## LDBPK_271350 – Uncharacterized protein, Leishmania donovani

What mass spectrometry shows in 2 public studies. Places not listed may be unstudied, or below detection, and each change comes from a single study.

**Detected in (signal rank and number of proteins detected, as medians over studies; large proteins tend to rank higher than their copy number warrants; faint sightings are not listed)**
- cultured cells	rank 1400 of 5800 (2 studies, 1100 to 1600)
- axenic amastigotes	rank 1100 of 2500 (1 study)

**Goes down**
- 48 h putrescine starvation vs putrescine-supplemented 0 h — Leishmania donovani ornithine decarboxylase deletion (del-odc) promastigotes — 1.4-fold (n=3)